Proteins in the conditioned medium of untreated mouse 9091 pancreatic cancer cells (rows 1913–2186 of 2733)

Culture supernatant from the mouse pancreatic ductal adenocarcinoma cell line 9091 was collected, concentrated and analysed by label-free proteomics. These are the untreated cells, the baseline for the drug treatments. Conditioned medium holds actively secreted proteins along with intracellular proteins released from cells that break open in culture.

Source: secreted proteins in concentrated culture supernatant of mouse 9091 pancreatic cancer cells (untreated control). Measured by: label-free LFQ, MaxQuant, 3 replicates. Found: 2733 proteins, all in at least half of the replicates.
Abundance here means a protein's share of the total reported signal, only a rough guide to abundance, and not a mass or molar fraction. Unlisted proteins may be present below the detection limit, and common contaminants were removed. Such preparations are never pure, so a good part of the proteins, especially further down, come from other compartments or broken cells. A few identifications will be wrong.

{"Gene": "Skic8", "Share (ppm)": 11, "Seen in": "3/3"}
{"Gene": "Eif2ak2", "Share (ppm)": 11, "Seen in": "3/3"}
{"Gene": "Ppm1l", "Share (ppm)": 11, "Seen in": "3/3"}
{"Gene": "Parp3", "Share (ppm)": 11, "Seen in": "3/3"}
{"Gene": "Uba7", "Share (ppm)": 11, "Seen in": "3/3"}
{"Gene": "Ccar1", "Share (ppm)": 11, "Seen in": "3/3"}
{"Gene": "Cxcl12", "Share (ppm)": 11, "Seen in": "3/3"}
{"Gene": "Ddx21", "Share (ppm)": 11, "Seen in": "3/3"}
{"Gene": "Dcun1d1", "Share (ppm)": 11, "Seen in": "3/3"}
{"Gene": "Trip6", "Share (ppm)": 11, "Seen in": "3/3"}
{"Gene": "Nt5c3b", "Share (ppm)": 11, "Seen in": "3/3"}
{"Gene": "Snrpg", "Share (ppm)": 11, "Seen in": "3/3"}
{"Gene": "Ube3a", "Share (ppm)": 11, "Seen in": "3/3"}
{"Gene": "Chchd3", "Share (ppm)": 11, "Seen in": "3/3"}
{"Gene": "Klc4", "Share (ppm)": 11, "Seen in": "3/3"}
{"Gene": "Sh3glb2", "Share (ppm)": 11, "Seen in": "3/3"}
{"Gene": "Hal", "Share (ppm)": 11, "Seen in": "3/3"}
{"Gene": "Ubl4a", "Share (ppm)": 11, "Seen in": "3/3"}
{"Gene": "Necap2", "Share (ppm)": 11, "Seen in": "3/3"}
{"Gene": "Puf60", "Share (ppm)": 11, "Seen in": "3/3"}
{"Gene": "Ckap5", "Share (ppm)": 11, "Seen in": "3/3"}
{"Gene": "Palmd", "Share (ppm)": 11, "Seen in": "3/3"}
{"Gene": "Akr7a2", "Share (ppm)": 11, "Seen in": "3/3"}
{"Gene": "Ppp4r1", "Share (ppm)": 11, "Seen in": "3/3"}
{"Gene": "Atp6v1f", "Share (ppm)": 11, "Seen in": "3/3"}
{"Gene": "Tns1", "Share (ppm)": 11, "Seen in": "3/3"}
{"Gene": "Ddi2", "Share (ppm)": 11, "Seen in": "3/3"}
{"Gene": "Mylk", "Share (ppm)": 11, "Seen in": "3/3"}
{"Gene": "Prmt3", "Share (ppm)": 11, "Seen in": "3/3"}
{"Gene": "Arf6", "Share (ppm)": 11, "Seen in": "3/3"}
{"Gene": "Chrd", "Share (ppm)": 11, "Seen in": "3/3"}
{"Gene": "B3gat3", "Share (ppm)": 11, "Seen in": "3/3"}
{"Gene": "Papln", "Share (ppm)": 11, "Seen in": "3/3"}
{"Gene": "Msi2", "Share (ppm)": 11, "Seen in": "3/3"}
{"Gene": "Pym1", "Share (ppm)": 11, "Seen in": "3/3"}
{"Gene": "Ssc5d", "Share (ppm)": 11, "Seen in": "3/3"}
{"Gene": "Csnk2a1", "Share (ppm)": 11, "Seen in": "3/3"}
{"Gene": "Heg1", "Share (ppm)": 11, "Seen in": "3/3"}
{"Gene": "U2af1", "Share (ppm)": 11, "Seen in": "3/3"}
{"Gene": "Ehd4", "Share (ppm)": 11, "Seen in": "3/3"}
{"Gene": "Gcat", "Share (ppm)": 11, "Seen in": "3/3"}
{"Gene": "Mapre3", "Share (ppm)": 11, "Seen in": "3/3"}
{"Gene": "Hyal1", "Share (ppm)": 11, "Seen in": "3/3"}
{"Gene": "Dnm1", "Share (ppm)": 11, "Seen in": "3/3"}
{"Gene": "Srp19", "Share (ppm)": 11, "Seen in": "3/3"}
{"Gene": "Stx4", "Share (ppm)": 10, "Seen in": "3/3"}
{"Gene": "Nr1h3", "Share (ppm)": 10, "Seen in": "3/3"}
{"Gene": "Vps28", "Share (ppm)": 10, "Seen in": "3/3"}
{"Gene": "Dnajb4", "Share (ppm)": 10, "Seen in": "3/3"}
{"Gene": "Polr2m", "Share (ppm)": 10, "Seen in": "3/3"}
{"Gene": "Synpo", "Share (ppm)": 10, "Seen in": "3/3"}
{"Gene": "Mrps2", "Share (ppm)": 10, "Seen in": "3/3"}
{"Gene": "Urm1", "Share (ppm)": 10, "Seen in": "3/3"}
{"Gene": "Ccn4", "Share (ppm)": 10, "Seen in": "3/3"}
{"Gene": "Adissp", "Share (ppm)": 10, "Seen in": "3/3"}
{"Gene": "Otud4", "Share (ppm)": 10, "Seen in": "3/3"}
{"Gene": "Rcn3", "Share (ppm)": 10, "Seen in": "3/3"}
{"Gene": "Sarg", "Share (ppm)": 10, "Seen in": "3/3"}
{"Gene": "Eloa", "Share (ppm)": 10, "Seen in": "3/3"}
{"Gene": "Unc45b", "Share (ppm)": 10, "Seen in": "3/3"}
{"Gene": "Gga1", "Share (ppm)": 10, "Seen in": "3/3"}
{"Gene": "Rabgap1", "Share (ppm)": 10, "Seen in": "3/3"}
{"Gene": "Ciapin1", "Share (ppm)": 10, "Seen in": "3/3"}
{"Gene": "Pde6d", "Share (ppm)": 10, "Seen in": "3/3"}
{"Gene": "Stxbp1", "Share (ppm)": 10, "Seen in": "3/3"}
{"Gene": "Syap1", "Share (ppm)": 10, "Seen in": "3/3"}
{"Gene": "Nomo1", "Share (ppm)": 10, "Seen in": "3/3"}
{"Gene": "Scrn2", "Share (ppm)": 10, "Seen in": "3/3"}
{"Gene": "Ufm1", "Share (ppm)": 10, "Seen in": "3/3"}
{"Gene": "Eml4", "Share (ppm)": 10, "Seen in": "3/3"}
{"Gene": "Syne1", "Share (ppm)": 10, "Seen in": "3/3"}
{"Gene": "Prrc2a", "Share (ppm)": 10, "Seen in": "3/3"}
{"Gene": "Paip1", "Share (ppm)": 10, "Seen in": "3/3"}
{"Gene": "Dpy30", "Share (ppm)": 10, "Seen in": "3/3"}
{"Gene": "Lsm6", "Share (ppm)": 10, "Seen in": "3/3"}
{"Gene": "Fam3a", "Share (ppm)": 10, "Seen in": "3/3"}
{"Gene": "Tsr2", "Share (ppm)": 9.9, "Seen in": "3/3"}
{"Gene": "Pdgfrl", "Share (ppm)": 9.9, "Seen in": "3/3"}
{"Gene": "Hs1bp3", "Share (ppm)": 9.9, "Seen in": "3/3"}
{"Gene": "Dhx9", "Share (ppm)": 9.9, "Seen in": "3/3"}
{"Gene": "Akap9", "Share (ppm)": 9.9, "Seen in": "3/3"}
{"Gene": "Mcpt2", "Share (ppm)": 9.9, "Seen in": "3/3"}
{"Gene": "Cdcp1", "Share (ppm)": 9.9, "Seen in": "3/3"}
{"Gene": "Slpi", "Share (ppm)": 9.9, "Seen in": "3/3"}
{"Gene": "Tollip", "Share (ppm)": 9.9, "Seen in": "3/3"}
{"Gene": "Psmd10", "Share (ppm)": 9.8, "Seen in": "3/3"}
{"Gene": "Elp1", "Share (ppm)": 9.8, "Seen in": "3/3"}
{"Gene": "Arfgap3", "Share (ppm)": 9.8, "Seen in": "3/3"}
{"Gene": "Tatdn1", "Share (ppm)": 9.8, "Seen in": "3/3"}
{"Gene": "Eif4ebp1", "Share (ppm)": 9.8, "Seen in": "2/3"}
{"Gene": "Adamtsl5", "Share (ppm)": 9.8, "Seen in": "3/3"}
{"Gene": "Gmpr2", "Share (ppm)": 9.8, "Seen in": "3/3"}
{"Gene": "Bcl2l13", "Share (ppm)": 9.8, "Seen in": "3/3"}
{"Gene": "Tbcc", "Share (ppm)": 9.7, "Seen in": "3/3"}
{"Gene": "Ndfip1", "Share (ppm)": 9.7, "Seen in": "3/3"}
{"Gene": "Map7d1", "Share (ppm)": 9.7, "Seen in": "3/3"}
{"Gene": "Pdxp", "Share (ppm)": 9.7, "Seen in": "3/3"}
{"Gene": "Nup93", "Share (ppm)": 9.7, "Seen in": "3/3"}
{"Gene": "Faf1", "Share (ppm)": 9.6, "Seen in": "3/3"}
{"Gene": "Acbd3", "Share (ppm)": 9.6, "Seen in": "3/3"}
{"Gene": "Snrpc", "Share (ppm)": 9.6, "Seen in": "3/3"}
{"Gene": "Itgb8", "Share (ppm)": 9.6, "Seen in": "3/3"}
{"Gene": "Hddc2", "Share (ppm)": 9.6, "Seen in": "3/3"}
{"Gene": "Nedd8", "Share (ppm)": 9.6, "Seen in": "3/3"}
{"Gene": "B4galt6", "Share (ppm)": 9.5, "Seen in": "3/3"}
{"Gene": "Gorasp2", "Share (ppm)": 9.5, "Seen in": "3/3"}
{"Gene": "Gprc5a", "Share (ppm)": 9.5, "Seen in": "3/3"}
{"Gene": "Cox17", "Share (ppm)": 9.5, "Seen in": "3/3"}
{"Gene": "Bag5", "Share (ppm)": 9.5, "Seen in": "3/3"}
{"Gene": "Stom", "Share (ppm)": 9.5, "Seen in": "3/3"}
{"Gene": "Rab21", "Share (ppm)": 9.5, "Seen in": "3/3"}
{"Gene": "Plcg1", "Share (ppm)": 9.5, "Seen in": "3/3"}
{"Gene": "Hk2", "Share (ppm)": 9.4, "Seen in": "3/3"}
{"Gene": "Bcap31", "Share (ppm)": 9.4, "Seen in": "3/3"}
{"Gene": "Srpk1", "Share (ppm)": 9.3, "Seen in": "3/3"}
{"Gene": "Brd3", "Share (ppm)": 9.3, "Seen in": "2/3"}
{"Gene": "Atp6v1g1", "Share (ppm)": 9.3, "Seen in": "3/3"}
{"Gene": "Fam234a", "Share (ppm)": 9.3, "Seen in": "3/3"}
{"Gene": "Pcdh18", "Share (ppm)": 9.2, "Seen in": "3/3"}
{"Gene": "Denr", "Share (ppm)": 9.1, "Seen in": "3/3"}
{"Gene": "Stat1", "Share (ppm)": 9.1, "Seen in": "3/3"}
{"Gene": "Ppme1", "Share (ppm)": 9.1, "Seen in": "3/3"}
{"Gene": "Sfr1", "Share (ppm)": 9.1, "Seen in": "3/3"}
{"Gene": "H1-0", "Share (ppm)": 9.1, "Seen in": "3/3"}
{"Gene": "Sdha", "Share (ppm)": 9.1, "Seen in": "3/3"}
{"Gene": "Sdf2l1", "Share (ppm)": 9.1, "Seen in": "3/3"}
{"Gene": "Cd248", "Share (ppm)": 9.1, "Seen in": "3/3"}
{"Gene": "Lamtor1", "Share (ppm)": 9, "Seen in": "3/3"}
{"Gene": "Zfr", "Share (ppm)": 8.9, "Seen in": "3/3"}
{"Gene": "Ptpn12", "Share (ppm)": 8.9, "Seen in": "3/3"}
{"Gene": "Impa2", "Share (ppm)": 8.9, "Seen in": "3/3"}
{"Gene": "Sema6d", "Share (ppm)": 8.9, "Seen in": "3/3"}
{"Gene": "Sms", "Share (ppm)": 8.9, "Seen in": "3/3"}
{"Gene": "Vdac3", "Share (ppm)": 8.9, "Seen in": "2/3"}
{"Gene": "Herc4", "Share (ppm)": 8.9, "Seen in": "2/3"}
{"Gene": "Gne", "Share (ppm)": 8.9, "Seen in": "2/3"}
{"Gene": "Amigo2", "Share (ppm)": 8.9, "Seen in": "3/3"}
{"Gene": "Cluh", "Share (ppm)": 8.9, "Seen in": "3/3"}
{"Gene": "Pmpca", "Share (ppm)": 8.8, "Seen in": "2/3"}
{"Gene": "Slc16a1", "Share (ppm)": 8.8, "Seen in": "3/3"}
{"Gene": "Morf4l2", "Share (ppm)": 8.8, "Seen in": "3/3"}
{"Gene": "Dcaf5", "Share (ppm)": 8.8, "Seen in": "3/3"}
{"Gene": "Esyt2", "Share (ppm)": 8.8, "Seen in": "3/3"}
{"Gene": "Ogt", "Share (ppm)": 8.8, "Seen in": "3/3"}
{"Gene": "Efna1", "Share (ppm)": 8.7, "Seen in": "3/3"}
{"Gene": "B3galt6", "Share (ppm)": 8.7, "Seen in": "3/3"}
{"Gene": "Gsk3b", "Share (ppm)": 8.7, "Seen in": "3/3"}
{"Gene": "Tor1a", "Share (ppm)": 8.7, "Seen in": "3/3"}
{"Gene": "Tagln3", "Share (ppm)": 8.7, "Seen in": "3/3"}
{"Gene": "Pgghg", "Share (ppm)": 8.7, "Seen in": "3/3"}
{"Gene": "Pds5b", "Share (ppm)": 8.7, "Seen in": "3/3"}
{"Gene": "Lsm2", "Share (ppm)": 8.6, "Seen in": "3/3"}
{"Gene": "Srsf5", "Share (ppm)": 8.6, "Seen in": "3/3"}
{"Gene": "Cnot3", "Share (ppm)": 8.6, "Seen in": "3/3"}
{"Gene": "Clns1a", "Share (ppm)": 8.6, "Seen in": "3/3"}
{"Gene": "Snx4", "Share (ppm)": 8.6, "Seen in": "3/3"}
{"Gene": "Snrpf", "Share (ppm)": 8.6, "Seen in": "2/3"}
{"Gene": "Metrn", "Share (ppm)": 8.6, "Seen in": "3/3"}
{"Gene": "Cpn1", "Share (ppm)": 8.6, "Seen in": "2/3"}
{"Gene": "Akr1e2", "Share (ppm)": 8.5, "Seen in": "3/3"}
{"Gene": "Sirpa", "Share (ppm)": 8.5, "Seen in": "3/3"}
{"Gene": "Acyp2", "Share (ppm)": 8.5, "Seen in": "3/3"}
{"Gene": "Manea", "Share (ppm)": 8.5, "Seen in": "3/3"}
{"Gene": "Mpp1", "Share (ppm)": 8.5, "Seen in": "3/3"}
{"Gene": "Trmt112", "Share (ppm)": 8.5, "Seen in": "2/3"}
{"Gene": "Ciao2b", "Share (ppm)": 8.5, "Seen in": "3/3"}
{"Gene": "Phf5a", "Share (ppm)": 8.5, "Seen in": "3/3"}
{"Gene": "Lancl1", "Share (ppm)": 8.4, "Seen in": "3/3"}
{"Gene": "Gatd1", "Share (ppm)": 8.4, "Seen in": "3/3"}
{"Gene": "Ptbp2", "Share (ppm)": 8.4, "Seen in": "3/3"}
{"Gene": "Idh3g", "Share (ppm)": 8.4, "Seen in": "3/3"}
{"Gene": "Ppp1cb", "Share (ppm)": 8.4, "Seen in": "2/3"}
{"Gene": "Ado", "Share (ppm)": 8.3, "Seen in": "3/3"}
{"Gene": "Hdac1", "Share (ppm)": 8.3, "Seen in": "3/3"}
{"Gene": "Anxa7", "Share (ppm)": 8.3, "Seen in": "3/3"}
{"Gene": "Atg16l1", "Share (ppm)": 8.3, "Seen in": "3/3"}
{"Gene": "Dnaja2", "Share (ppm)": 8.3, "Seen in": "3/3"}
{"Gene": "Gcn1", "Share (ppm)": 8.3, "Seen in": "3/3"}
{"Gene": "Rbm12", "Share (ppm)": 8.3, "Seen in": "3/3"}
{"Gene": "Psme3ip1", "Share (ppm)": 8.2, "Seen in": "3/3"}
{"Gene": "Robo2", "Share (ppm)": 8.2, "Seen in": "3/3"}
{"Gene": "Smc3", "Share (ppm)": 8.2, "Seen in": "3/3"}
{"Gene": "Ube2g1", "Share (ppm)": 8.2, "Seen in": "3/3"}
{"Gene": "Cavin3", "Share (ppm)": 8.2, "Seen in": "3/3"}
{"Gene": "Efl1", "Share (ppm)": 8.2, "Seen in": "3/3"}
{"Gene": "Cops8", "Share (ppm)": 8.2, "Seen in": "3/3"}
{"Gene": "Myl10", "Share (ppm)": 8.2, "Seen in": "3/3"}
{"Gene": "Pcdhgb1", "Share (ppm)": 8.2, "Seen in": "2/3"}
{"Gene": "Lypla1", "Share (ppm)": 8.2, "Seen in": "3/3"}
{"Gene": "Tnfsf9", "Share (ppm)": 8.2, "Seen in": "3/3"}
{"Gene": "Supt16h", "Share (ppm)": 8.2, "Seen in": "3/3"}
{"Gene": "Mlkl", "Share (ppm)": 8.1, "Seen in": "3/3"}
{"Gene": "Hibch", "Share (ppm)": 8.1, "Seen in": "2/3"}
{"Gene": "Kif23", "Share (ppm)": 8.1, "Seen in": "3/3"}
{"Gene": "Nol3", "Share (ppm)": 8.1, "Seen in": "3/3"}
{"Gene": "Nt5c2", "Share (ppm)": 8.1, "Seen in": "3/3"}
{"Gene": "Pdxdc1", "Share (ppm)": 8.1, "Seen in": "3/3"}
{"Gene": "Plxna1", "Share (ppm)": 8.1, "Seen in": "3/3"}
{"Gene": "Cfh", "Share (ppm)": 8, "Seen in": "3/3"}
{"Gene": "Bcat1", "Share (ppm)": 8, "Seen in": "3/3"}
{"Gene": "Akt1", "Share (ppm)": 8, "Seen in": "3/3"}
{"Gene": "Gatm", "Share (ppm)": 8, "Seen in": "3/3"}
{"Gene": "Dynlt3", "Share (ppm)": 8, "Seen in": "2/3"}
{"Gene": "Nrbp1", "Share (ppm)": 7.9, "Seen in": "3/3"}
{"Gene": "Q3UST5", "Share (ppm)": 7.9, "Seen in": "3/3"}
{"Gene": "Aip", "Share (ppm)": 7.9, "Seen in": "3/3"}
{"Gene": "Tmx1", "Share (ppm)": 7.9, "Seen in": "3/3"}
{"Gene": "Plrg1", "Share (ppm)": 7.9, "Seen in": "3/3"}
{"Gene": "Cav2", "Share (ppm)": 7.9, "Seen in": "3/3"}
{"Gene": "Macroh2a1", "Share (ppm)": 7.9, "Seen in": "2/3"}
{"Gene": "Exosc8", "Share (ppm)": 7.9, "Seen in": "3/3"}
{"Gene": "Cpsf7", "Share (ppm)": 7.9, "Seen in": "3/3"}
{"Gene": "Prkab1", "Share (ppm)": 7.8, "Seen in": "3/3"}
{"Gene": "Supt6h", "Share (ppm)": 7.8, "Seen in": "3/3"}
{"Gene": "Cxcl10", "Share (ppm)": 7.8, "Seen in": "3/3"}
{"Gene": "Brcc3", "Share (ppm)": 7.7, "Seen in": "3/3"}
{"Gene": "Dok1", "Share (ppm)": 7.7, "Seen in": "3/3"}
{"Gene": "Dhx36", "Share (ppm)": 7.7, "Seen in": "3/3"}
{"Gene": "Gja1", "Share (ppm)": 7.7, "Seen in": "3/3"}
{"Gene": "Crlf2", "Share (ppm)": 7.7, "Seen in": "3/3"}
{"Gene": "Lsm7", "Share (ppm)": 7.7, "Seen in": "3/3"}
{"Gene": "Nagpa", "Share (ppm)": 7.6, "Seen in": "3/3"}
{"Gene": "Fkbp7", "Share (ppm)": 7.6, "Seen in": "3/3"}
{"Gene": "Aox1", "Share (ppm)": 7.6, "Seen in": "3/3"}
{"Gene": "Mmp11", "Share (ppm)": 7.6, "Seen in": "3/3"}
{"Gene": "Col18a1", "Share (ppm)": 7.6, "Seen in": "3/3"}
{"Gene": "Iars2", "Share (ppm)": 7.6, "Seen in": "3/3"}
{"Gene": "Stk24", "Share (ppm)": 7.6, "Seen in": "3/3"}
{"Gene": "Prpf4", "Share (ppm)": 7.6, "Seen in": "3/3"}
{"Gene": "1500011B03Rik", "Share (ppm)": 7.6, "Seen in": "3/3"}
{"Gene": "Chst12", "Share (ppm)": 7.6, "Seen in": "3/3"}
{"Gene": "Ifi35", "Share (ppm)": 7.5, "Seen in": "3/3"}
{"Gene": "Tbcd", "Share (ppm)": 7.5, "Seen in": "3/3"}
{"Gene": "Srpra", "Share (ppm)": 7.5, "Seen in": "3/3"}
{"Gene": "Ppp1cc", "Share (ppm)": 7.5, "Seen in": "3/3"}
{"Gene": "Galk1", "Share (ppm)": 7.5, "Seen in": "3/3"}
{"Gene": "Fiz1", "Share (ppm)": 7.5, "Seen in": "3/3"}
{"Gene": "Cox6b1", "Share (ppm)": 7.5, "Seen in": "3/3"}
{"Gene": "Crot", "Share (ppm)": 7.4, "Seen in": "3/3"}
{"Gene": "Ift25", "Share (ppm)": 7.4, "Seen in": "3/3"}
{"Gene": "Atg3", "Share (ppm)": 7.4, "Seen in": "3/3"}
{"Gene": "Gtf2i", "Share (ppm)": 7.4, "Seen in": "2/3"}
{"Gene": "Col7a1", "Share (ppm)": 7.4, "Seen in": "3/3"}
{"Gene": "Arpc5l", "Share (ppm)": 7.4, "Seen in": "3/3"}
{"Gene": "Hmgn3", "Share (ppm)": 7.4, "Seen in": "3/3"}
{"Gene": "Serpinb1a", "Share (ppm)": 7.3, "Seen in": "3/3"}
{"Gene": "Nup98", "Share (ppm)": 7.3, "Seen in": "3/3"}
{"Gene": "Slc20a2", "Share (ppm)": 7.3, "Seen in": "3/3"}
{"Gene": "Nhlrc3", "Share (ppm)": 7.3, "Seen in": "2/3"}
{"Gene": "Numa1", "Share (ppm)": 7.3, "Seen in": "3/3"}
{"Gene": "Entpd6", "Share (ppm)": 7.2, "Seen in": "3/3"}
{"Gene": "Ampd2", "Share (ppm)": 7.2, "Seen in": "3/3"}
{"Gene": "Ufd1", "Share (ppm)": 7.2, "Seen in": "3/3"}
{"Gene": "Ppp1r11", "Share (ppm)": 7.2, "Seen in": "3/3"}
{"Gene": "Slc9a1", "Share (ppm)": 7.2, "Seen in": "3/3"}
{"Gene": "Timm50", "Share (ppm)": 7.2, "Seen in": "3/3"}
{"Gene": "Nisch", "Share (ppm)": 7.1, "Seen in": "3/3"}
{"Gene": "Atp1b3", "Share (ppm)": 7.1, "Seen in": "3/3"}
{"Gene": "Pdhb", "Share (ppm)": 7.1, "Seen in": "3/3"}
{"Gene": "Fis1", "Share (ppm)": 7.1, "Seen in": "3/3"}
{"Gene": "Psmf1", "Share (ppm)": 7.1, "Seen in": "3/3"}
{"Gene": "Pear1", "Share (ppm)": 7.1, "Seen in": "3/3"}
{"Gene": "Ntan1", "Share (ppm)": 7.1, "Seen in": "3/3"}
{"Gene": "Srrm1", "Share (ppm)": 7.1, "Seen in": "3/3"}
{"Gene": "Mien1", "Share (ppm)": 7.1, "Seen in": "3/3"}
{"Gene": "Arglu1", "Share (ppm)": 7.1, "Seen in": "3/3"}
{"Gene": "Tgoln1/Tgoln2", "Share (ppm)": 7, "Seen in": "3/3"}
{"Gene": "Copz1", "Share (ppm)": 7, "Seen in": "3/3"}
{"Gene": "Tubg1/Tubg2", "Share (ppm)": 7, "Seen in": "3/3"}
{"Gene": "Nop2", "Share (ppm)": 6.9, "Seen in": "3/3"}
{"Gene": "Pcdhga2", "Share (ppm)": 6.9, "Seen in": "3/3"}
{"Gene": "Xpot", "Share (ppm)": 6.9, "Seen in": "3/3"}
{"Gene": "Nlgn4l", "Share (ppm)": 6.9, "Seen in": "3/3"}
{"Gene": "Tor2a", "Share (ppm)": 6.9, "Seen in": "3/3"}